**TG 20:4_34:3**

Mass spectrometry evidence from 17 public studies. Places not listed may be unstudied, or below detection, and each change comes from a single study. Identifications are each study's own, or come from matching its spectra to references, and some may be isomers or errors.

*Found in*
blood plasma (Homo sapiens) | 4 studies
liver (Mus musculus) | 2 studies
blood serum (Homo sapiens) | 1 study
umbilical cord blood plasma (Homo sapiens) | 1 study
T3M4 cells (Homo sapiens) | 1 study
iPSC-derived microglia (Homo sapiens) | 1 study
liver tumor (Mus musculus) | 1 study
blood plasma (Mus musculus) | 1 study
brain (Mus musculus) | 1 study
cortex (Mus musculus) | 1 study
white adipose tissue (Myotis lucifugus) | 1 study
liver (Rattus norvegicus) | 1 study

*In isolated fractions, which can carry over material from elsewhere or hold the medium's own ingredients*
SH-SY5Y cells, endolysosomes (Homo sapiens) | 1 study

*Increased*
long-chain triglyceride ketogenic diet vs control diet — plasma of mice bearing WM3000 human melanoma xenografts — 3.5× (n=12)
LCT-MCT ketogenic diet vs control diet — plasma of mice bearing WM3000 human melanoma xenografts — 4.1× (n=12)
TLR2 ligand (48 h) vs no ligand, both preloaded with acetylated LDL — bone marrow-derived macrophages from male C57BL/6J mice — 1.9× (n=4)
TLR3 ligand (48 h) vs no ligand, both preloaded with acetylated LDL — bone marrow-derived macrophages from male C57BL/6J mice — 9.5× (n=4)
TLR4 ligand (48 h) vs no ligand, both preloaded with acetylated LDL — bone marrow-derived macrophages from male C57BL/6J mice — 34× (n=4)
TLR7 ligand (48 h) vs no ligand, both preloaded with acetylated LDL — bone marrow-derived macrophages from male C57BL/6J mice — 21× (n=4)
TLR9 ligand (48 h) vs no ligand, both preloaded with acetylated LDL — bone marrow-derived macrophages from male C57BL/6J mice — 2.7× (n=4)
high fat diet vs control diet, both PBS injected — liver of adult male C57BL/6N mice — 4.7× (n=4)

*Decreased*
chronic 10% CCl4 vs olive oil control — liver of adult male mice — 1.9× (n=6)